Felis catus Serum amyloid A protein (SAA1)

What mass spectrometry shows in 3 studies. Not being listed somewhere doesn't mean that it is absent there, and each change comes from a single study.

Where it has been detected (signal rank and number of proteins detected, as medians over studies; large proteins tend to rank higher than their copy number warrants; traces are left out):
blood serum [rank 290 of 1600 (1 study)]
renal medulla [rank 1600 of 2400 (1 study)]

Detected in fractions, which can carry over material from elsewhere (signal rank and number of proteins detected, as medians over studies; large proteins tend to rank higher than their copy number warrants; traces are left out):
kidney, amyloid fibril extract [rank 1 of 390 (1 study)]